# U3 small nucleolar RNA-associated protein 6 homolog (UTP6) in Homo sapiens (entries 1 to 293 of 587)

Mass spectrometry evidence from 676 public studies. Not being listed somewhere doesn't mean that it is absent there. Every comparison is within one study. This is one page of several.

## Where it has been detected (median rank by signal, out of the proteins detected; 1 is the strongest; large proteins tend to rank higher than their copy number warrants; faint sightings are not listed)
RCC4 cells [rank 680 of 6300 (1 study)]
N/TERT-1 keratinocytes [rank 760 of 6900 (1 study)]
SNU-C5 cells (Homo sapiens with Escherichia coli) [rank 900 of 9100 (1 study)]
SNU-C5 cells [rank 950 of 8000 (1 study)]
giant cell tumor of bone cells [rank 900 of 7000 (1 study)]
HFFF2 cells (Homo sapiens with Human betaherpesvirus 5) [rank 890 of 6800 (1 study)]
LM2 cells [rank 940 of 7400 (1 study)]
fibroblasts (Homo sapiens with Human betaherpesvirus 5) [rank 940 of 6900 (1 study)]
1BR3-hTERT cells [rank 1000 of 7400 (1 study)]
TEX cells [rank 1000 of 6800 (1 study)]
293T cells (Homo sapiens with Severe acute respiratory syndrome coronavirus 2) [rank 1100 of 7600 (1 study)]
embryoid bodies [rank 1100 of 7200 (1 study)]
KYSE-270 cells [rank 1200 of 8300 (1 study)]
K029A cells [rank 1100 of 6600 (1 study)]
Huh7 cells (Homo sapiens with Severe acute respiratory syndrome coronavirus 2) [rank 1200 of 7600 (1 study)]
osteosarcoma cells [rank 1200 of 7100 (1 study)]
embryonic stem cells [rank 1200 of 7100 (6 studies, 900 to 3100)]
H460 cells [rank 1100 of 6500 (1 study)]
proximal tubular epithelial cells [rank 1100 of 6400 (1 study)]
PSN1 cells [rank 1300 of 8900 (1 study)]
NALM-6 cells [rank 1300 of 8100 (1 study)]
trophectoderm-like cells [rank 1300 of 8600 (1 study)]
HaCaT cells (Homo sapiens with Human alphaherpesvirus 1) [rank 1100 of 5800 (1 study)]
OV231 cells [rank 1300 of 7200 (1 study)]
SU.86.86 cells [rank 1400 of 7900 (1 study)]
bone marrow mesenchymal stem cells [rank 1300 of 7100 (1 study)]
stem cell-derived cerebral organoids [rank 1200 of 5600 (1 study)]
KBM-7 cells [rank 1400 of 7500 (1 study)]
OCI-Ly1 cells [rank 1400 of 7900 (1 study)]
LNCaP AI cells [rank 1300 of 6700 (1 study)]
MEL202 R625G-DEG cells [rank 1500 of 7900 (1 study)]
HPAC cells [rank 1400 of 6100 (1 study)]
ovarian clear cell carcinoma cells [rank 1400 of 6100 (1 study)]
PEO1 cells [rank 1500 of 6300 (1 study)]
HFFF2 cells [rank 1500 of 6700 (1 study)]
cultured cancer cells [rank 1700 of 8300 (1 study)]
SK-N-BE(2) cells [rank 1400 of 5600 (1 study)]
A-498 cells [rank 1600 of 7400 (1 study)]
low-grade serous ovarian cancer cells [rank 1100 of 3400 (1 study)]
NCI-H1568 cells [rank 1700 of 7200 (1 study)]
NCI-H929 cells [rank 1800 of 8500 (1 study)]
U1 cells (Homo sapiens with Human immunodeficiency virus 1) [rank 1600 of 6400 (1 study)]
HMy2.C1R cells [rank 1800 of 7700 (1 study)]
SNU-423 cells [rank 1600 of 6600 (1 study)]
SK-BR-3 cells [rank 1500 of 5600 (1 study)]
Flp-In T-REx 293 cells [rank 1900 of 8300 (1 study)]
JJN-3 cells [rank 1900 of 8400 (1 study)]
HL-60 cells [rank 1600 of 5500 (4 studies, 1200 to 1700)]
LS180 cells [rank 2200 of 11000 (1 study)]
SEM cells [rank 1900 of 8100 (1 study)]
MCF10A cells [rank 1800 of 7200 (5 studies, 1300 to 3800)]
A549-hACE2 cells (Homo sapiens with Severe acute respiratory syndrome coronavirus 2) [rank 1700 of 6700 (1 study)]
Huh7 cells (Homo sapiens with MERS coronavirus) [rank 1800 of 6900 (1 study)]
A549-hACE2 cells [rank 1800 of 6700 (1 study)]
iPSC-derived cardiac cells [rank 1800 of 6800 (1 study)]
293T cells [rank 1600 of 5400 (2 studies, 1000 to 2100)]
induced pluripotent stem cells [rank 1900 of 7700 (15 studies, middle half 1400 to 2200)]
SK-N-BE(2) cells (Homo sapiens with Human alphaherpesvirus 3) [rank 1600 of 5600 (1 study)]
CD4+ CAR-T cells [rank 1600 of 5100 (1 study)]
HT-1080 cells [rank 1600 of 5000 (5 studies, 1300 to 2700)]
SIG-M5 cells [rank 1700 of 5800 (1 study)]
PLB-985 cells [rank 1700 of 5900 (1 study)]
MEG-01 cells [rank 1900 of 7300 (2 studies, 1500 to 2400)]
RKO cells [rank 1700 of 5600 (8 studies, middle half 1500 to 1900)]
CHME3 cells [rank 1400 of 3800 (1 study)]
SK-MEL-28 cells [rank 2300 of 11000 (1 study)]
naive pluripotent stem cells [rank 1500 of 4300 (1 study)]
UM-UC-3 cells [rank 1500 of 4100 (2 studies, 1400 to 1500)]
JeKo-1 cells [rank 1700 of 5500 (1 study)]
fibroblasts [rank 1900 of 7300 (3 studies, 1500 to 2800)]
T-ALL cells [rank 1600 of 4800 (2 studies, 1400 to 1700)]
Hep3B2.1-7 cells [rank 1800 of 6600 (1 study)]
cancer cell lines [rank 1900 of 6900 (2 studies, 1400 to 2400)]
ARPE-19 cells [rank 2100 of 8300 (1 study)]
HEL92.1.7 cells [rank 1800 of 5800 (1 study)]
MCF7 and T47D cells [rank 2000 of 7400 (1 study)]
Flp-In 293 cells [rank 2000 of 7700 (1 study)]
cultured breast cell line [rank 1900 of 6900 (1 study)]
SUM159PT cells [rank 1700 of 5600 (5 studies, 1400 to 2700)]
BT-20 cells [rank 2100 of 8100 (1 study)]
LS174T cells [rank 1800 of 6000 (1 study)]
tumor pericytes [rank 1800 of 5600 (1 study)]
TIG-3 cells [rank 1900 of 6700 (1 study)]
foreskin fibroblasts [rank 2000 of 7200 (1 study)]
HEK293 Flp-In cells [rank 2200 of 8400 (1 study)]
MDA-MB-231-LM2 cells [rank 1800 of 5600 (1 study)]
Merkel cell carcinoma xenograft tumor (Homo sapiens with Mus musculus) [rank 2500 of 11000 (1 study)]
Ramos cells [rank 1800 of 5400 (4 studies, 1700 to 3600)]
HAP1 cells [rank 2000 of 7100 (11 studies, middle half 1300 to 2500)]
A549 cells (Homo sapiens with Human adenovirus C serotype 5) [rank 1800 of 5600 (1 study)]
U2OS cells [rank 2000 of 6500 (14 studies, middle half 1400 to 2600)]
urothelial cells (Homo sapiens with BK polyomavirus) [rank 2100 of 7500 (1 study)]
iPSC-derived neuronal cells [rank 2100 of 7600 (1 study)]
HCT116 cells [rank 1900 of 5700 (29 studies, middle half 1500 to 2200)]
urothelial cells [rank 2100 of 7500 (1 study)]
K562 cells [rank 2000 of 6500 (18 studies, middle half 1200 to 2600)]
SD-1 cells [rank 1900 of 5700 (1 study)]
Hs 578T cells [rank 1800 of 5600 (2 studies, 1200 to 2500)]
Calu-3 cells (Homo sapiens with Severe acute respiratory syndrome coronavirus 2) [rank 2100 of 7400 (3 studies, 1200 to 3100)]
HT-29 cells [rank 2100 of 7100 (6 studies, 1900 to 3600)]
urothelial tumoroids [rank 1500 of 3800 (1 study)]
U937 cells [rank 1800 of 5400 (6 studies, 1700 to 2500)]
Ewing sarcoma xenograft tumors (Homo sapiens with Mus musculus) [rank 1900 of 5600 (1 study)]
valve interstitial cells [rank 2200 of 7600 (1 study)]
A375R cells [rank 1900 of 5600 (1 study)]
cervical squamous cell carcinoma cells [rank 2000 of 6300 (1 study)]
HFFF-TERT fibroblasts (Homo sapiens with Human betaherpesvirus 5) [rank 2100 of 7000 (2 studies)]
A431 cells [rank 2200 of 8000 (2 studies, 1300 to 3200)]
glioma stem cells [rank 2300 of 8500 (2 studies, 1900 to 2700)]
renal proximal tubular epithelial cells [rank 2200 of 7500 (1 study)]
A375 cells [rank 2000 of 6100 (11 studies, middle half 1700 to 2500)]
T-REx-293 cells [rank 2100 of 7100 (2 studies, 2100 to 2200)]
HepG2 cells [rank 2000 of 6200 (19 studies, middle half 1800 to 2800)]
KG-1 cells [rank 2000 of 6000 (1 study)]
BE(2)-C cells [rank 2200 of 7400 (1 study)]
HFFF-TERT fibroblasts [rank 2100 of 6900 (2 studies, 1900 to 2300)]
HMC3 cells [rank 2300 of 8100 (2 studies, 2100 to 2600)]
MIA PaCa-2 cells [rank 2000 of 6100 (9 studies, middle half 1500 to 2300)]
dermal microvascular endothelial cells [rank 2100 of 6700 (2 studies, 870 to 3400)]
HBLAK cells [rank 1300 of 2400 (1 study)]
H9 embryonic stem cells [rank 1800 of 4600 (1 study)]
NCI-H838 cells [rank 1500 of 3100 (1 study)]
renal proximal tubular epithelial cells (Homo sapiens with BK polyomavirus) [rank 2300 of 7500 (1 study)]
HEK293 cells [rank 2200 of 7000 (32 studies, middle half 1900 to 2600)]
HFFF-TERT fibroblasts (Homo sapiens with Vaccinia virus) [rank 2200 of 6900 (2 studies, 2000 to 2500)]
CD4+ T cells [rank 2300 of 7700 (2 studies, 510 to 4100)]
prostate tumor orthograft (Homo sapiens with Mus musculus) [rank 1400 of 3000 (1 study)]
HaCaT cells [rank 2400 of 8400 (3 studies, 970 to 3800)]
A549 cells (Homo sapiens with Severe acute respiratory syndrome coronavirus 2) [rank 2000 of 5500 (2 studies, 1500 to 2500)]
OCI-AML5 cells [rank 2000 of 5900 (1 study)]
MOLM-13 cells [rank 2000 of 5800 (3 studies, 2000 to 3100)]
Kasumi-1 cells [rank 1900 of 5200 (2 studies, 1800 to 2000)]
ERα-CALUX cells [rank 1800 of 4700 (1 study)]
acute myeloid leukemia cells [rank 1800 of 4300 (1 study)]
A549 cells (Homo sapiens with Influenza A virus) [rank 2300 of 7100 (4 studies, 1400 to 2700)]
osteoblasts [rank 2300 of 7100 (1 study)]
HPNE cells [rank 1900 of 4900 (1 study)]
Burkitt lymphoma tumor [rank 1900 of 4900 (1 study)]
A549 cells (Homo sapiens with Simian adenovirus Y25 with Severe acute respiratory syndrome coronavirus 2) [rank 2200 of 6400 (1 study)]
RH36 cells [rank 1800 of 4300 (1 study)]
MFM223 and MDA-MB-231 cells [rank 2300 of 6900 (1 study)]
MV4-11 cells [rank 2200 of 6700 (5 studies, 2100 to 4300)]
1321N1 cells [rank 2800 of 11000 (1 study)]
RC-K8 cells [rank 2400 of 7800 (1 study)]
KG-1a cells [rank 2100 of 6000 (1 study)]
colon organoids [rank 2400 of 7500 (1 study)]
MOLT-4 cells [rank 2200 of 6100 (1 study)]
SKM-1 cells [rank 2100 of 6000 (1 study)]
1411H cells [rank 1300 of 2100 (1 study)]
EOL-1 cells [rank 2200 of 5900 (1 study)]
OCI-AML2 cells [rank 2000 of 5200 (2 studies, 1900 to 2200)]
HepAD38 cells [rank 1900 of 4400 (1 study)]
SW620 cells [rank 2300 of 6500 (5 studies, 1500 to 3500)]
KM12 cells [rank 2100 of 5500 (2 studies, 1800 to 2300)]
KMS-34 cells [rank 1900 of 4700 (1 study)]
bladder cancer cell lines [rank 2000 of 4900 (1 study)]
prostate cancer cells [rank 2600 of 8400 (2 studies, 1900 to 3300)]
CD8+ CAR-T cells [rank 2300 of 6400 (1 study)]
cancer-associated fibroblasts [rank 2400 of 6700 (2 studies, 2300 to 2400)]
OV81.2 cells [rank 2400 of 7200 (1 study)]
WM239A cells [rank 2400 of 7200 (1 study)]
kidney tubular epithelial cells [rank 2800 of 9200 (1 study)]
A2780 cells [rank 2500 of 7300 (3 studies, 2100 to 3900)]
ML-2 cells [rank 2200 of 5800 (1 study)]
gastric cancer cell lines [rank 2500 of 7500 (1 study)]
HD-MB03 cells [rank 1900 of 4300 (2 studies, 1400 to 2400)]
Caco-2 cells [rank 2400 of 6800 (3 studies, 2300 to 3800)]
CHLA-266 cells [rank 1500 of 2700 (1 study)]
MD55A3 cells [rank 2600 of 7700 (1 study)]
OCI cells [rank 1600 of 2900 (1 study)]
iPSC-derived neural cells [rank 2700 of 8300 (1 study)]
SW480 cells [rank 2500 of 7400 (6 studies, 1500 to 3500)]
OVCAR-3 cells [rank 2700 of 8700 (2 studies, 1900 to 3600)]
fibroblasts (Homo sapiens with human cytomegalovirus) [rank 2400 of 6600 (1 study)]
Calu-3 cells [rank 2600 of 7400 (2 studies, 1900 to 3200)]
NCI-H23 cells [rank 2300 of 6100 (2 studies, 2000 to 2600)]
pluripotent stem cells [rank 2200 of 5600 (1 study)]
SK-MEL-239 cells [rank 2000 of 4700 (1 study)]
KM12SM cells [rank 2400 of 6700 (1 study)]
iPSC-derived cardiomyocytes [rank 2800 of 8600 (2 studies, 2700 to 2800)]
bone marrow plasma cells [rank 2300 of 5900 (1 study)]
ME-1 cells [rank 2300 of 5800 (1 study)]
iPS cells [rank 1900 of 3800 (4 studies, 1700 to 3600)]
DAOY cells [rank 2600 of 7000 (1 study)]
glioblastoma cells [rank 2600 of 7200 (3 studies, 2100 to 6100)]
OMM2.3 cells [rank 1800 of 3300 (1 study)]
PL-21 cells [rank 2300 of 5700 (1 study)]
iPSC-derived endothelial cells [rank 2500 of 6700 (1 study)]
HEK293T cells [rank 2300 of 5700 (31 studies, middle half 1900 to 2700)]
neuroblastoma cells [rank 1600 of 2700 (2 studies, 990 to 2200)]
A549 cells [rank 2500 of 6500 (23 studies, middle half 2000 to 2900)]
Jurkat cells [rank 2500 of 6500 (11 studies, middle half 1700 to 3000)]
Huh7 cells (Homo sapiens with SARS coronavirus) [rank 2500 of 6500 (1 study)]
A549-ACE2 cells [rank 2400 of 5700 (3 studies, 1500 to 3400)]
mesangial cells [rank 2600 of 6800 (1 study)]
SH-SY5Y cells [rank 2700 of 7500 (11 studies, middle half 2200 to 3400)]
U251 cells [rank 2600 of 6600 (2 studies, 1500 to 3700)]
T cells [rank 2000 of 4000 (3 studies, 1800 to 3400)]
HPAF-II cells [rank 2200 of 4900 (1 study)]
KCNR cells [rank 3000 of 8700 (1 study)]
U-87 MG cells [rank 2700 of 7400 (3 studies, 1400 to 2900)]
RD cells [rank 2800 of 7700 (2 studies, 1900 to 3700)]
Caco-2 cells (Homo sapiens with Severe acute respiratory syndrome coronavirus 2) [rank 2300 of 5200 (3 studies, 2200 to 2400)]
MDA-MB-468 cells [rank 2500 of 6200 (4 studies, 1800 to 2800)]
451Lu cells [rank 2000 of 4000 (1 study)]
TT cells [rank 2900 of 8100 (1 study)]
SW1990 cells [rank 2700 of 7000 (1 study)]
LPS141 cells [rank 2600 of 6600 (1 study)]
MDA-MB-231 cells [rank 2400 of 5700 (21 studies, middle half 1900 to 2600)]
LS1034 cells [rank 2800 of 7900 (1 study)]
MCF7 cells [rank 2700 of 6900 (13 studies, middle half 2200 to 3400)]
OCI-AML3 cells [rank 2100 of 4300 (3 studies, 1300 to 2300)]
A549-ACE2 cells (Homo sapiens with Severe acute respiratory syndrome coronavirus 2) [rank 2400 of 5700 (3 studies, 1400 to 3400)]
BT-549 cells [rank 2700 of 7000 (3 studies, 2300 to 3200)]
imBMEP-A cells [rank 1900 of 3500 (1 study)]
PANC-1 cells [rank 2800 of 7200 (4 studies, 1800 to 3700)]
D283 Med cells [rank 3200 of 9600 (1 study)]
UT-7 cells [rank 2500 of 5900 (1 study)]
fibroblasts (Homo sapiens with Murine respirovirus) [rank 2800 of 7300 (1 study)]
Huh7 cells [rank 2800 of 7400 (9 studies, middle half 2100 to 3200)]
iPSC-derived neurons [rank 2800 of 7500 (4 studies, 2300 to 5000)]
RS4;11 cells [rank 2500 of 5800 (1 study)]
NCI-H1975 cells [rank 2400 of 5500 (2 studies, 1700 to 3200)]
H1792 cells [rank 1800 of 2900 (1 study)]
EGI-1 cells [rank 2500 of 5800 (1 study)]
BLM cells [rank 2900 of 7700 (1 study)]
colon cancer cells [rank 2600 of 6100 (1 study)]
pancreatic cancer cells [rank 2700 of 6300 (3 studies, 840 to 3200)]
neural progenitor cells [rank 2900 of 7300 (3 studies, 2800 to 3400)]
EA.hy926 cells [rank 3000 of 7900 (2 studies, 2900 to 3100)]
SK-MEL-147 cells [rank 3000 of 8000 (1 study)]
Panc 10.05 cells [rank 2500 of 5500 (1 study)]
iPSC-derived astrocytes (Homo sapiens with JC polyomavirus) [rank 2900 of 7600 (1 study)]
SKOV3-IP1 cells [rank 2700 of 6300 (1 study)]
LNCaP cells [rank 2700 of 6300 (5 studies, 2300 to 3400)]
pleura [rank 2500 of 5500 (1 study)]
NB4 cells [rank 2400 of 4900 (2 studies, 2200 to 2600)]
SET-2 cells [rank 2600 of 5900 (1 study)]
colorectal cancer organoids [rank 2700 of 6300 (2 studies, 1800 to 3700)]
THP-1 cells [rank 2700 of 6100 (10 studies, middle half 2100 to 3200)]
MelJuSo cells [rank 2400 of 5000 (2 studies, 2200 to 2700)]
JHOC-5 cells [rank 2900 of 6900 (2 studies, 2800 to 2900)]
GP2d cells [rank 2700 of 6200 (1 study)]
HEK293T cells (Homo sapiens with Severe acute respiratory syndrome coronavirus 2) [rank 2500 of 5200 (1 study)]
AsPC-1 cells [rank 2800 of 6700 (1 study)]
SF188 cells [rank 1800 of 2800 (1 study)]
LP-1 cells [rank 3100 of 8100 (1 study)]
ChiPS4 cells [rank 2200 of 3900 (1 study)]
CD34+ hematopoietic stem/progenitor cells [rank 2900 of 7000 (1 study)]
PC-3 cells [rank 2800 of 6600 (8 studies, middle half 2600 to 3400)]
urothelial tumor cells [rank 2100 of 3700 (1 study)]
QBI-293 cells [rank 2900 of 7000 (1 study)]
VCaP cells [rank 2800 of 6300 (2 studies, 1900 to 3700)]
MM6 cells [rank 2700 of 5900 (1 study)]
SW480 and SW620 cells [rank 2100 of 3700 (1 study)]
HBEC3-KT cells [rank 2400 of 4600 (1 study)]
MM.1S cells [rank 2800 of 6400 (6 studies, 1700 to 3400)]
peripheral blood AML blasts [rank 2600 of 5500 (1 study)]
SK-MEL-2 cells [rank 2900 of 6600 (1 study)]
NB1 cells [rank 3200 of 8300 (2 studies, 2500 to 4000)]
GAMG cells [rank 3000 of 7000 (2 studies, 2600 to 3400)]
A673 cells [rank 2700 of 5900 (2 studies, 2000 to 3500)]
ES-2 cells [rank 2500 of 4800 (1 study)]
IGROV1 cells [rank 2600 of 5200 (1 study)]
mesenchymal stem cells [rank 3000 of 6900 (2 studies, 2400 to 3600)]
Mono-Mac-6 cells [rank 2800 of 6000 (1 study)]
DLD-1 cells [rank 2300 of 3800 (9 studies, middle half 2000 to 2400)]
AML cells [rank 2800 of 6000 (3 studies, 2400 to 3000)]
Mast97 cells [rank 3400 of 8700 (1 study)]
astrocytes [rank 2700 of 5600 (1 study)]
tonsil [rank 2600 of 5000 (1 study)]
CuFi-5 cells [rank 2200 of 3700 (1 study)]
peripheral blood leukemia cells [rank 2800 of 5600 (3 studies, 2700 to 3200)]
colon mucosa [rank 2600 of 4900 (1 study)]
OE33 cells [rank 2700 of 5500 (1 study)]
MAST109 cells [rank 3400 of 8700 (1 study)]
ECRF24 cells [rank 2100 of 3300 (1 study)]
COR-L24 cells [rank 3400 of 8500 (1 study)]
T47D cells [rank 2800 of 5600 (3 studies, 1900 to 3100)]
OVCAR-8 cells [rank 3000 of 6300 (2 studies, 2200 to 3800)]
KM12C cells [rank 3100 of 6800 (1 study)]
mobilized peripheral blood CD34+ cells [rank 3400 of 8300 (1 study)]
hTERT RPE-1 cells [rank 3300 of 7800 (2 studies, 2000 to 4600)]
NCI-H2030 cells [rank 2800 of 5600 (2 studies, 2700 to 3000)]
C3A cells [rank 2200 of 3400 (1 study)]
AGS cells [rank 2700 of 5300 (3 studies, 2700 to 2800)]
SK-HEP-1 cells [rank 2300 of 3600 (1 study)]
22Rv1 cells [rank 2900 of 6000 (5 studies, 1300 to 4000)]
HCCLM3 cells [rank 2900 of 5800 (1 study)]
2102Ep cells [rank 2200 of 3200 (1 study)]
Ewing sarcoma cells [rank 3300 of 7300 (1 study)]
VL-17A cells [rank 3000 of 6100 (1 study)]
Capan-2 cells [rank 2700 of 4900 (1 study)]